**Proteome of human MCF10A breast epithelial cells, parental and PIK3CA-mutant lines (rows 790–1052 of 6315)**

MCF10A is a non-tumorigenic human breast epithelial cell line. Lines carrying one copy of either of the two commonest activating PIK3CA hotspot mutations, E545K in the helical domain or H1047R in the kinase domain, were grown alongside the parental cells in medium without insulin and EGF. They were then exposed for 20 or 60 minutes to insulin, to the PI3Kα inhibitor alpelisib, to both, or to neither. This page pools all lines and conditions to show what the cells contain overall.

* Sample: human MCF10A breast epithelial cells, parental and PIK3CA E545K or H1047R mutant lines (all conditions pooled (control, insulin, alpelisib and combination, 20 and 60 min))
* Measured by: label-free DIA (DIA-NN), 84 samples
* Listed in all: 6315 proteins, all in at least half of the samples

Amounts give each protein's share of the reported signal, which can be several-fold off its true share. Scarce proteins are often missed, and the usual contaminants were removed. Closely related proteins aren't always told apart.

* Metallothionein-2 (MT2A): 0.019%
* Heterogeneous nuclear ribonucleoprotein H2 (HNRNPH2): 0.019%
* Ribosomal RNA small subunit methyltransferase NEP1 (EMG1): 0.019%
* Large ribosomal subunit protein uL24m (MRPL24): 0.019%
* RNA-binding protein FXR1 (FXR1): 0.019%
* Proteasome subunit beta type-1 (PSMB1): 0.019%
* PAT complex subunit CCDC47 (CCDC47): 0.019%
* AP-2 complex subunit alpha-1 (AP2A1): 0.019%
* V-type proton ATPase 116 kDa subunit a 1 (ATP6V0A1): 0.019%
* Large ribosomal subunit protein mL62 (MRPL58): 0.019%
* Probable rRNA-processing protein EBP2 (EBNA1BP2): 0.019%
* Protein canopy homolog 2 (CNPY2): 0.019%
* Vacuolar protein sorting-associated protein 35 (VPS35): 0.019%
* Acyl-coenzyme A thioesterase 13 (ACOT13): 0.019%
* L-xylulose reductase (DCXR): 0.019%
* Hsc70-interacting protein (ST13): 0.019%
* Choline/ethanolaminephosphotransferase 1 (CEPT1): 0.019%
* NADH dehydrogenase [ubiquinone] iron-sulfur protein 4, mitochondrial (NDUFS4): 0.019%
* ATP-dependent RNA helicase DDX1 (DDX1): 0.019%
* Leucine--tRNA ligase, cytoplasmic (LARS1): 0.019%
* Myelin protein zero-like protein 1 (MPZL1): 0.019%
* Specifically androgen-regulated gene protein (SARG): 0.019%
* Proteasome subunit alpha type-4 (PSMA4): 0.019%
* Retinoic acid-induced protein 3 (GPRC5A): 0.019%
* Small ribosomal subunit protein mS27 (MRPS27): 0.019%
* Large ribosomal subunit protein uL11m (MRPL11): 0.019%
* Glycerol-3-phosphate dehydrogenase, mitochondrial (GPD2): 0.019%
* Ragulator complex protein LAMTOR3 (LAMTOR3): 0.019%
* Phosphoenolpyruvate carboxykinase [GTP], mitochondrial (PCK2): 0.019%
* Nicastrin (NCSTN): 0.019%
* CDK5 regulatory subunit-associated protein 3 (CDK5RAP3): 0.019%
* Delta(14)-sterol reductase LBR (LBR): 0.019%
* Cytochrome c oxidase assembly factor 3 homolog, mitochondrial (COA3): 0.019%
* Ras-related protein Rab-1B (RAB1B): 0.019%
* Cleavage and polyadenylation specificity factor subunit 6 (CPSF6): 0.019%
* BUB3-interacting and GLEBS motif-containing protein ZNF207 (ZNF207): 0.018%
* Eukaryotic translation initiation factor 3 subunit L (EIF3L): 0.018%
* Ras-related protein Rab-25 (RAB25): 0.018%
* Protein disulfide-isomerase TMX3 (TMX3): 0.018%
* Thymosin beta-4 (TMSB4X): 0.018%
* G-rich sequence factor 1 (GRSF1): 0.018%
* Coronin-1C (CORO1C): 0.018%
* Large ribosomal subunit protein mL45 (MRPL45): 0.018%
* Eukaryotic translation initiation factor 4 gamma 1 (EIF4G1): 0.018%
* Large ribosomal subunit protein bL21m (MRPL21): 0.018%
* 26S proteasome regulatory subunit 6A (PSMC3): 0.018%
* Guanine nucleotide-binding protein subunit alpha-11 (GNA11): 0.018%
* Mitochondrial import receptor subunit TOM70 (TOMM70): 0.018%
* Bifunctional methylenetetrahydrofolate dehydrogenase/cyclohydrolase, mitochondrial (MTHFD2): 0.018%
* Vesicle-trafficking protein SEC22b (SEC22B): 0.018%
* Exosome complex component CSL4 (EXOSC1): 0.018%
* NADH dehydrogenase [ubiquinone] 1 beta subcomplex subunit 10 (NDUFB10): 0.018%
* OCIA domain-containing protein 2 (OCIAD2): 0.018%
* 182 kDa tankyrase-1-binding protein (TNKS1BP1): 0.018%
* Calpain-2 catalytic subunit (CAPN2): 0.018%
* Methionine--tRNA ligase, cytoplasmic (MARS1): 0.018%
* All-trans-retinol 13,14-reductase (RETSAT): 0.018%
* Tropomyosin alpha-1 chain (TPM1): 0.018%
* Kunitz-type protease inhibitor 1 (SPINT1): 0.018%
* Nucleobindin-1 (NUCB1): 0.018%
* NADH dehydrogenase [ubiquinone] 1 beta subcomplex subunit 8, mitochondrial (NDUFB8): 0.018%
* RRP12-like protein (RRP12): 0.018%
* Aldehyde dehydrogenase X, mitochondrial (ALDH1B1): 0.018%
* 26S proteasome regulatory subunit 6B (PSMC4): 0.018%
* Cell cycle and apoptosis regulator protein 2 (CCAR2): 0.018%
* Protein SON (SON): 0.018%
* Serine/arginine-rich splicing factor 10 (SRSF10): 0.018%
* ADP-ribose glycohydrolase MACROD1 (MACROD1): 0.018%
* NAD(P) transhydrogenase, mitochondrial (NNT): 0.018%
* V-type proton ATPase subunit d 1 (ATP6V0D1): 0.018%
* Mitotic checkpoint protein BUB3 (BUB3): 0.018%
* Scaffold attachment factor B2 (SAFB2): 0.018%
* Ubiquitin-like protein NEDD8 (NEDD8): 0.018%
* Large ribosomal subunit protein mL50 (MRPL50): 0.018%
* Transmembrane emp24 domain-containing protein 5 (TMED5): 0.018%
* Rhotekin (RTKN): 0.018%
* Amine oxidase [flavin-containing] A (MAOA): 0.018%
* Lipopolysaccharide-responsive and beige-like anchor protein (LRBA): 0.018%
* Metastasis-associated protein MTA2 (MTA2): 0.017%
* Mitochondrial inner membrane m-AAA protease component AFG3L2 (AFG3L2): 0.017%
* Guanine nucleotide-binding protein G(I)/G(S)/G(O) subunit gamma-5 (GNG5): 0.017%
* Ribosome-binding protein 1 (RRBP1): 0.017%
* NAD(P)H-hydrate epimerase (NAXE): 0.017%
* Reticulon-3 (RTN3): 0.017%
* DNA damage-binding protein 1 (DDB1): 0.017%
* Nucleolar protein 16 (NOP16): 0.017%
* Lipolysis-stimulated lipoprotein receptor (LSR): 0.017%
* NADH dehydrogenase [ubiquinone] 1 alpha subcomplex subunit 6 (NDUFA6): 0.017%
* 116 kDa U5 small nuclear ribonucleoprotein component (EFTUD2): 0.017%
* Prenylcysteine oxidase 1 (PCYOX1): 0.017%
* Caprin-1 (CAPRIN1): 0.017%
* Sideroflexin-3 (SFXN3): 0.017%
* Coronin-1B (CORO1B): 0.017%
* Acidic leucine-rich nuclear phosphoprotein 32 family member B (ANP32B): 0.017%
* Proteasome subunit beta type-2 (PSMB2): 0.017%
* WD repeat-containing protein 1 (WDR1): 0.017%
* Protein scribble homolog (SCRIB): 0.017%
* Biliverdin reductase A (BLVRA): 0.017%
* Mitochondrial import inner membrane translocase subunit TIM16 (PAM16): 0.017%
* Lanosterol synthase (LSS): 0.017%
* Sodium/hydrogen exchanger 1 (SLC9A1): 0.017%
* Serum paraoxonase/arylesterase 2 (PON2): 0.017%
* NADH dehydrogenase [ubiquinone] 1 alpha subcomplex assembly factor 2 (NDUFAF2): 0.017%
* Growth hormone-inducible transmembrane protein (GHITM): 0.017%
* Ubiquilin-4 (UBQLN4): 0.017%
* High affinity cationic amino acid transporter 1 (SLC7A1): 0.017%
* D-dopachrome decarboxylase (DDT): 0.017%
* Thioredoxin domain-containing protein 12 (TXNDC12): 0.017%
* Protein lin-7 homolog C (LIN7C): 0.017%
* Small ribosomal subunit protein uS5m (MRPS5): 0.017%
* Calpain-1 catalytic subunit (CAPN1): 0.017%
* Large ribosomal subunit protein mL66 (MRPS18A): 0.017%
* U6 snRNA-associated Sm-like protein LSm4 (LSM4): 0.017%
* Torsin-1A-interacting protein 1 (TOR1AIP1): 0.017%
* Translation machinery-associated protein 7 (TMA7): 0.017%
* Coactosin-like protein (COTL1): 0.017%
* Septin-2 (SEPTIN2): 0.017%
* Structural maintenance of chromosomes protein 2 (SMC2): 0.017%
* Small ribosomal subunit protein bS16m (MRPS16): 0.017%
* Splicing factor 3A subunit 1 (SF3A1): 0.017%
* PHD finger-like domain-containing protein 5A (PHF5A): 0.017%
* High mobility group nucleosome-binding domain-containing protein 3 (HMGN3): 0.017%
* Nucleoporin NUP188 (NUP188): 0.017%
* Transmembrane 9 superfamily member 4 (TM9SF4): 0.017%
* Ubiquitin-conjugating enzyme E2 G2 (UBE2G2): 0.017%
* Microtubule-associated protein 4 (MAP4): 0.017%
* 2',3'-cyclic-nucleotide 3'-phosphodiesterase (CNP): 0.017%
* Carnitine O-palmitoyltransferase 1, liver isoform (CPT1A): 0.017%
* LIM domain and actin-binding protein 1 (LIMA1): 0.017%
* Glutamine--tRNA ligase (QARS1): 0.017%
* Eukaryotic translation initiation factor 3 subunit C (EIF3C): 0.016%
* Small ribosomal subunit protein bS6m (MRPS6): 0.016%
* Regulation of nuclear pre-mRNA domain-containing protein 2 (RPRD2): 0.016%
* Prostaglandin E synthase 3 (PTGES3): 0.016%
* Thymidylate kinase (DTYMK): 0.016%
* Procollagen-lysine,2-oxoglutarate 5-dioxygenase 2 (PLOD2): 0.016%
* Peptidyl-prolyl cis-trans isomerase FKBP1A (FKBP1A): 0.016%
* Vigilin (HDLBP): 0.016%
* Ras-related protein Rap-2b (RAP2B): 0.016%
* L-2-hydroxyglutarate dehydrogenase, mitochondrial (L2HGDH): 0.016%
* Large ribosomal subunit protein bL17m (MRPL17): 0.016%
* Eukaryotic translation initiation factor 3 subunit D (EIF3D): 0.016%
* Annexin A11 (ANXA11): 0.016%
* Transmembrane protein 205 (TMEM205): 0.016%
* Mitochondrial import inner membrane translocase subunit Tim13 (TIMM13): 0.016%
* NADH dehydrogenase [ubiquinone] 1 alpha subcomplex subunit 11 (NDUFA11): 0.016%
* Scaffold attachment factor B1 (SAFB): 0.016%
* Nucleoplasmin-3 (NPM3): 0.016%
* Eukaryotic translation initiation factor 3 subunit B (EIF3B): 0.016%
* AP-2 complex subunit alpha-2 (AP2A2): 0.016%
* ERO1-like protein alpha (ERO1A): 0.016%
* Acyl-protein thioesterase 1 (LYPLA1): 0.016%
* TAR DNA-binding protein 43 (TARDBP): 0.016%
* Eukaryotic translation initiation factor 6 (EIF6): 0.016%
* Transducin beta-like protein 3 (TBL3): 0.016%
* Coatomer subunit beta (COPB1): 0.016%
* Collagen alpha-1(XVII) chain (COL17A1): 0.016%
* RNA-binding protein 4 (RBM4): 0.016%
* Poly(U)-binding-splicing factor PUF60 (PUF60): 0.016%
* Casein kinase I isoform alpha (CSNK1A1): 0.016%
* Nucleolar and coiled-body phosphoprotein 1 (NOLC1): 0.016%
* Isovaleryl-CoA dehydrogenase, mitochondrial (IVD): 0.016%
* Ly6/PLAUR domain-containing protein 3 (LYPD3): 0.016%
* Monofunctional C1-tetrahydrofolate synthase, mitochondrial (MTHFD1L): 0.016%
* Catechol O-methyltransferase (COMT): 0.016%
* Signal recognition particle receptor subunit alpha (SRPRA): 0.016%
* Gamma-interferon-inducible protein 16 (IFI16): 0.016%
* 28S rRNA (cytosine(4447)-C(5))-methyltransferase (NOP2): 0.016%
* Epidermal growth factor receptor kinase substrate 8-like protein 1 (EPS8L1): 0.016%
* Vacuolar protein sorting-associated protein 26A (VPS26A): 0.016%
* Large ribosomal subunit protein bL19m (MRPL19): 0.016%
* RNA-binding protein 8A (RBM8A): 0.016%
* Mitochondrial 10-formyltetrahydrofolate dehydrogenase (ALDH1L2): 0.016%
* Clathrin interactor 1 (CLINT1): 0.016%
* Tropomodulin-3 (TMOD3): 0.016%
* Nuclear pore complex protein Nup93 (NUP93): 0.016%
* Septin-7 (SEPTIN7): 0.016%
* BRI3-binding protein (BRI3BP): 0.016%
* Coatomer subunit beta' (COPB2): 0.016%
* Guanine nucleotide-binding protein-like 3 (GNL3): 0.016%
* Heat shock 70 kDa protein 4 (HSPA4): 0.016%
* Dolichol-phosphate mannosyltransferase subunit 1 (DPM1): 0.016%
* Aminoacyl tRNA synthase complex-interacting multifunctional protein 1 (AIMP1): 0.016%
* Alpha-2-macroglobulin-like protein 1 (A2ML1): 0.015%
* Ubiquitin-conjugating enzyme E2 N (UBE2N): 0.015%
* Mitochondrial glutamate carrier 1 (SLC25A22): 0.015%
* Proteasome subunit alpha type-2 (PSMA2): 0.015%
* DnaJ homolog subfamily C member 3 (DNAJC3): 0.015%
* Small ribosomal subunit protein mS31 (MRPS31): 0.015%
* Complex I assembly factor ACAD9, mitochondrial (ACAD9): 0.015%
* THO complex subunit 7 (THOC7): 0.015%
* Small ribosomal subunit protein mS26 (MRPS26): 0.015%
* Heat shock protein 105 kDa (HSPH1): 0.015%
* BOS complex subunit NOMO1 (NOMO1): 0.015%
* Huntingtin-interacting protein 1-related protein (HIP1R): 0.015%
* Large ribosomal subunit protein uL22m (MRPL22): 0.015%
* 26S proteasome non-ATPase regulatory subunit 11 (PSMD11): 0.015%
* CD82 antigen (CD82): 0.015%
* Argininosuccinate synthase (ASS1): 0.015%
* 14-3-3 protein eta (YWHAH): 0.015%
* Translationally-controlled tumor protein (TPT1): 0.015%
* Eukaryotic translation elongation factor 1 epsilon-1 (EEF1E1): 0.015%
* FACT complex subunit SPT16 (SUPT16H): 0.015%
* Proliferation marker protein Ki-67 (MKI67): 0.015%
* LIM domain only protein 7 (LMO7): 0.015%
* Protein FAM83F (FAM83F): 0.015%
* 3-hydroxyisobutyryl-CoA hydrolase, mitochondrial (HIBCH): 0.015%
* Nesprin-2 (SYNE2): 0.015%
* Peptidyl-prolyl cis-trans isomerase FKBP9 (FKBP9): 0.015%
* NADPH--cytochrome P450 reductase (POR): 0.015%
* Mesencephalic astrocyte-derived neurotrophic factor (MANF): 0.015%
* Nuclear pore complex protein Nup50 (NUP50): 0.015%
* Oxaloacetate tautomerase FAHD1, mitochondrial (FAHD1): 0.015%
* Ergosterol biosynthetic protein 28 homolog (ERG28): 0.015%
* Short/branched chain specific acyl-CoA dehydrogenase, mitochondrial (ACADSB): 0.015%
* Arginine and glutamate-rich protein 1 (ARGLU1): 0.015%
* Serine/arginine-rich splicing factor 4 (SRSF4): 0.015%
* Serine/threonine-protein phosphatase 2A 65 kDa regulatory subunit A alpha isoform (PPP2R1A): 0.015%
* Mitochondrial import inner membrane translocase subunit TIM14 (DNAJC19): 0.015%
* Ras-related protein Rab-5B (RAB5B): 0.015%
* Transmembrane 9 superfamily member 2 (TM9SF2): 0.015%
* S-phase kinase-associated protein 1 (SKP1): 0.015%
* Probable cysteine--tRNA ligase, mitochondrial (CARS2): 0.015%
* Plakophilin-2 (PKP2): 0.015%
* Large ribosomal subunit protein mL43 (MRPL43): 0.015%
* U3 small nucleolar RNA-interacting protein 2 (RRP9): 0.015%
* Thiosulfate sulfurtransferase (TST): 0.015%
* Cytochrome c oxidase assembly protein COX20, mitochondrial (COX20): 0.015%
* Small ribosomal subunit protein mS25 (MRPS25): 0.015%
* FAS-associated factor 2 (FAF2): 0.015%
* Small nuclear ribonucleoprotein F (SNRPF): 0.015%
* MICOS complex subunit MIC13 (MICOS13): 0.015%
* Beta-hexosaminidase subunit beta (HEXB): 0.015%
* Signal peptidase complex catalytic subunit SEC11A (SEC11A): 0.015%
* Proteasome subunit alpha type-3 (PSMA3): 0.015%
* Adenosine 3'-phospho 5'-phosphosulfate transporter 1 (SLC35B2): 0.015%
* Transmembrane emp24 domain-containing protein 7 (TMED7): 0.015%
* Vesicle-associated membrane protein-associated protein B/C (VAPB): 0.015%
* 26S proteasome regulatory subunit 4 (PSMC1): 0.015%
* CD81 antigen (CD81): 0.015%
* Cytosolic acyl coenzyme A thioester hydrolase (ACOT7): 0.015%
* Parathymosin (PTMS): 0.015%
* Annexin A8 (ANXA8): 0.015%
* WD repeat-containing protein 18 (WDR18): 0.015%
* U2 snRNP-associated SURP motif-containing protein (U2SURP): 0.015%
* Polypyrimidine tract-binding protein 3 (PTBP3): 0.015%
* Tripartite motif-containing protein 26 (TRIM26): 0.015%
* Flotillin-1 (FLOT1): 0.015%
* Choline transporter-like protein 2 (SLC44A2): 0.015%
* Annexin A5 (ANXA5): 0.015%
* Serine/arginine-rich splicing factor 5 (SRSF5): 0.015%
* Very-long-chain (3R)-3-hydroxyacyl-CoA dehydratase 3 (HACD3): 0.015%
* SUMO-conjugating enzyme UBC9 (UBE2I): 0.015%
* Isocitrate dehydrogenase [NAD] subunit beta, mitochondrial (IDH3B): 0.015%
* DnaJ homolog subfamily A member 2 (DNAJA2): 0.014%
* Small ribosomal subunit protein bS1m (MRPS28): 0.014%
* 26S proteasome non-ATPase regulatory subunit 13 (PSMD13): 0.014%
* Actin-related protein 2/3 complex subunit 1A (ARPC1A): 0.014%
* Splicing factor 3A subunit 3 (SF3A3): 0.014%
* Glutathione peroxidase 1 (GPX1): 0.014%
* Protein NipSnap homolog 2 (NIPSNAP2): 0.014%
* DnaJ homolog subfamily C member 10 (DNAJC10): 0.014%
* Surfeit locus protein 4 (SURF4): 0.014%